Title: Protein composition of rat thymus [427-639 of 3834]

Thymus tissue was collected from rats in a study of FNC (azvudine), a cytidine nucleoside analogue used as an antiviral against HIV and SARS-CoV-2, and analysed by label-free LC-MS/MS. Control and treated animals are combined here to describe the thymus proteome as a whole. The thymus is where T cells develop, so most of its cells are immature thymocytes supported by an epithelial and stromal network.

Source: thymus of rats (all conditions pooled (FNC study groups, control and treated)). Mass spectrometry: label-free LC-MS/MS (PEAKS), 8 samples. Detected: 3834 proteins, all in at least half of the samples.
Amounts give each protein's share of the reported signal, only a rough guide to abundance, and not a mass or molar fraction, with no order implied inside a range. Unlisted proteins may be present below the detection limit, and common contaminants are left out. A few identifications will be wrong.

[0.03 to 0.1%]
gene	name
AABR07016623.1	60S ribosomal protein L28
Aars1	Alanine--tRNA ligase, cytoplasmic
Abce1	ATP-binding cassette subfamily E member 1
Acin1	Apoptotic chromatin condensation inducer 1
Aco1	Citrate hydro-lyase
Acot7	Acyl-CoA thioesterase 7 isoform CRA_a
Actl6a	Actin-like 6A
Adprh	ADP-ribosylhydrolase ARH1
Ak2	Adenylate kinase 2 mitochondrial
Akr1a1	Aldo-keto reductase family 1 member A1
Ankrd44	Ankyrin repeat domain 44
Anp32b	Acidic leucine-rich nuclear phosphoprotein 32 family member B
Anxa11	Annexin
Anxa8	Annexin A8
Ap2b1	AP-2 complex subunit beta
Apbb1ip	Amyloid beta (A4) protein-binding family B member 1 interacting protein
Api5	Api5 protein
Apoa1	Apolipoprotein A-I
Arhgap45	Histocompatibility (Minor) HA-1 (Predicted) isoform CRA_b
Arpc3	Actin-related protein 2/3 complex subunit 3
Atp6v1a	H(+)-transporting two-sector ATPase
B2m	Beta-2-microglobulin
Bub3	BUB3 mitotic checkpoint protein
Cad	Aspartate carbamoyltransferase
Capg	Macrophage-capping protein
Capza2	F-actin-capping protein subunit alpha-2
Cbr1	Carbonyl reductase [NADPH] 1
Ccar2	Cell cycle and apoptosis regulator 2
Cd163	CD163 molecule
Cd5	T-cell surface glycoprotein CD5
Cd74	H-2 class II histocompatibility antigen gamma chain
Ckm	Creatine kinase
Cnbp	CCHC-type zinc finger nucleic acid binding protein
Comt	Catechol O-methyltransferase
Copb1	Coatomer subunit beta
Cops4	COP9 signalosome complex subunit 4
Cox4i1	Cytochrome c oxidase subunit 4 isoform 1, mitochondrial
Cpsf6	Cleavage and polyadenylation specificity factor subunit 6
Cse1l	Chromosome segregation 1-like protein
Csnk2a1	Casein kinase II subunit alpha
Ctcf	Transcriptional repressor CTCF
Ctsb	Cathepsin B
Ctsd	Cathepsin D
Cyc1	Cytochrome c-1
Dars1	Aspartate--tRNA ligase, cytoplasmic
Dbnl	Drebrin-like protein
Dctn1	Dynactin subunit 1
Ddost	Dolichyl-diphosphooligosaccharide--protein glycosyltransferase 48 kDa subunit
Dkc1	H/ACA ribonucleoprotein complex subunit DKC1
Dnaja1	DnaJ homolog subfamily A member 1
Dnpep	Aspartyl aminopeptidase
Dock2	Dock2 protein
Echs1	Enoyl-CoA hydratase, mitochondrial
Eif2s2	Eukaryotic translation initiation factor 2 subunit beta
Eif3f	Eukaryotic translation initiation factor 3 subunit F
Eif3i	Eukaryotic translation initiation factor 3 subunit I
Eif3l	Eukaryotic translation initiation factor 3 subunit 6 interacting protein
Eif4e	Eukaryotic translation initiation factor 4E
Eif6	Eukaryotic translation initiation factor 6
Erh	Enhancer of rudimentary homolog
Evl	Ena/VASP-like protein
Fam49b	Fam49b protein
Fen1	Flap endonuclease 1
Fh	Fumarate hydratase, mitochondrial
Fkbp1a	Peptidyl-prolyl cis-trans isomerase FKBP1A
Fkbp3	Peptidylprolyl isomerase
Fmo1	Flavin-containing monooxygenase 1
G6pdx	Glucose-6-phosphate 1-dehydrogenase
Glb1	Beta-galactosidase
Glud1	Glutamate dehydrogenase 1, mitochondrial
Gmps	GMP synthase [glutamine-hydrolyzing]
Gpd1	Glycerol-3-phosphate dehydrogenase [NAD(+)], cytoplasmic
Grap2	GRB2-related adaptor protein 2
Grb2	Growth factor receptor-bound protein 2
Grn	Granulin isoform CRA_c
Gspt1	Eukaryotic peptide chain release factor GTP-binding subunit ERF3B-like
Gtf2i	General transcription factor II-I
H1fx	H1.10 linker histone
Hadh	Hydroxyacyl-coenzyme A dehydrogenase, mitochondrial
Hnrnph2	Heterogeneous nuclear ribonucleoprotein H2
Hnrnpll	Heterogeneous nuclear ribonucleoprotein L-like
Hnrnpr	Heterogeneous nuclear ribonucleoprotein R
Hp1bp3	Heterochromatin protein 1-binding protein 3
Hprt1	Hypoxanthine-guanine phosphoribosyltransferase
Hsd17b4	Peroxisomal multifunctional enzyme type 2
Hspa1a	Heat shock 70 kDa protein 1A
Hsph1	Heat shock protein 105 kDa
Hyou1	Hypoxia up-regulated protein 1
Idh3g	Isocitrate dehydrogenase
Il16	Pro-interleukin-16
Ilf2	Ilf2 protein
Impa1	Inositol-1-monophosphatase
Itpa	Inosine triphosphate pyrophosphatase
Kars1	Lysine--tRNA ligase
Krt7	Keratin complex 2 basic gene 7 isoform CRA_a
Lap3	Cytosol aminopeptidase
Lars	Leucyl-tRNA synthetase
Lasp1	LIM and SH3 domain protein 1
Lgals1	Galectin-1
Limd2	LIM domain-containing protein 2
Lmna	Lamin A isoform CRA_b
LOC100360057	60S ribosomal protein L22
LOC685067	Similar to guanylate-binding protein family member 6
Lrpprc	Leucine-rich PPR motif-containing protein mitochondrial
Magoh	Protein mago nashi homolog
Mapre1	Microtubule-associated protein RP/EB family member 1
Mat2a	S-adenosylmethionine synthase isoform type-2
Mta2	Metastasis-associated 1 family member 2
Mybbp1a	Myb-binding protein 1A
Myef2	Myelin expression factor 2
Nherf1	Na(+)/H(+) exchange regulatory cofactor NHE-RF1
Nme1	Nucleoside diphosphate kinase A
Nop56	NOP56 ribonucleoprotein
Nop58	Nucleolar protein 58
Npepps	Aminopeptidase
Nup93	Nuclear pore complex protein Nup93
Nutf2	Nuclear transport factor 2
Ogt	O-GlcNAc transferase subunit p110
Ola1	Obg-like ATPase 1
Otub1	Ubiquitin thioesterase OTUB1
P20762	Ig gamma-2C chain C region
Paics	Bifunctional phosphoribosylaminoimidazole carboxylase/phosphoribosylaminoimidazole succinocarboxamide synthetase
Parp1	Poly [ADP-ribose] polymerase 1
Pcbp4	Poly(rC)-binding protein 4
Pdcd6ip	Programmed cell death 6-interacting protein
Pdha1l1	Pyruvate dehydrogenase E1 component subunit alpha
Pdia4	Protein disulfide-isomerase A4
Pepd	Xaa-Pro dipeptidase
Pfkl	ATP-dependent 6-phosphofructokinase
Phb2	Prohibitin
Phgdh	D-3-phosphoglycerate dehydrogenase
Pitpna	Phosphatidylinositol transfer protein alpha isoform
Plg	Plasminogen
Plrg1	Pleiotropic regulator 1
Polr2a	DNA-directed RNA polymerase subunit
Ppib	Peptidyl-prolyl cis-trans isomerase B
Ppid	Peptidyl-prolyl cis-trans isomerase D
Ppp2cb	Serine/threonine-protein phosphatase 2A catalytic subunit beta isoform
Ppt1	Palmitoyl-protein thioesterase 1
Prdx3	Thioredoxin-dependent peroxide reductase, mitochondrial
Prep	Prolyl endopeptidase
Prkcsh	Glucosidase 2 subunit beta
Psma2	Proteasome subunit alpha type-2
Psmc2	26S proteasome AAA-ATPase subunit RPT1
Psmc3	26S proteasome regulatory subunit 6A
Psmc4	26S proteasome regulatory subunit 6B
Psmc5	26S proteasome regulatory subunit 8
Psmc6	Psmc6 protein
Psmd12	Proteasome (Prosome macropain) 26S subunit non-ATPase 12
Psmd4	26S proteasome non-ATPase regulatory subunit 4
Psmd6	26S proteasome non-ATPase regulatory subunit 6
Pvalb	Parvalbumin alpha
Rab11b	Ras-related protein Rab-11B
Rab14	Ras-related protein Rab-14
Ranbp2	RAN-binding protein 2
Rbm14	RCG48334 isoform CRA_e
Rbm3	RNA binding motif protein 3 isoform CRA_a
Rcc1	LOC682908 protein
Rnh1	Ribonuclease inhibitor
Rpa2	Replication protein A 32 kDa subunit
Rpl26-ps2	KOW domain-containing protein
Rpl34	60S ribosomal protein L34
Rps19	Small ribosomal subunit protein eS19
Rtcb	RNA-splicing ligase RtcB homolog
Rtn3	Reticulon
Ruvbl1	RuvB-like 1
Ruvbl2	RuvB-like helicase
Sec23b	Protein transport protein SEC23
Septin1	Septin-1
Septin2	Septin-2
Serpina3k	Serine protease inhibitor A3K
Serpinb5	Serpin B5
Sf3a2	Splicing factor 3A subunit 2
Sgpl1	Sphingosine-1-phosphate lyase 1
Sh2d1a	SH2 domain-containing protein 1A
Shmt1	Serine hydroxymethyltransferase
Slc25a5	ADP/ATP translocase 2
Smarcc1	SWI/SNF-related matrix-associated actin-dependent regulator of chromatin subfamily c member 1
Smc2	Structural maintenance of chromosomes protein
Smchd1	Structural maintenance of chromosomes flexible hinge domain-containing 1
Smu1	WD40 repeat-containing protein SMU1
Snrpd3	Small nuclear ribonucleoprotein Sm D3
Snrpg	Small nuclear ribonucleoprotein G
Sod2	Superoxide dismutase [Mn], mitochondrial
Stat1	Signal transducer and activator of transcription
Strap	Serine-threonine kinase receptor-associated protein
Supt5h	Transcription elongation factor SPT5
Syncrip	Heterogeneous nuclear ribonucleoprotein Q
Tagln2	Transgelin-2
Tgfbi	Transforming growth factor-beta-induced protein ig-h3
Top2b	DNA topoisomerase 2
Tpt1	Translationally-controlled tumor protein
Tsn	Component 3 of promoter of RISC
Tubb4b	Tubulin beta chain
Tufm	Elongation factor Tu, mitochondrial
U2af2	U2 snRNP auxiliary factor large subunit
Uba2	SUMO-activating enzyme subunit 2
Ube2n	Ubiquitin-conjugating enzyme E2 N
Uchl3	Ubiquitin carboxyl-terminal hydrolase
Uhrf1	RING-type E3 ubiquitin transferase
Umps	OMPdecase
Uqcrc1	Cytochrome b-c1 complex subunit 1, mitochondrial
V5QSV9	Galectin
Vars1	Valine--tRNA ligase
Vasp	Vasp protein
Vat1	Synaptic vesicle membrane protein VAT-1 homolog
Vcl	Vinculin
Vdac1	Non-selective voltage-gated ion channel VDAC1
Vdac3	Non-selective voltage-gated ion channel VDAC3
Vps35	Vacuolar protein sorting-associated protein 35
Xpo1	Exportin-1
Ybx1	Y-box-binding protein 1
Zap70	Tyrosine-protein kinase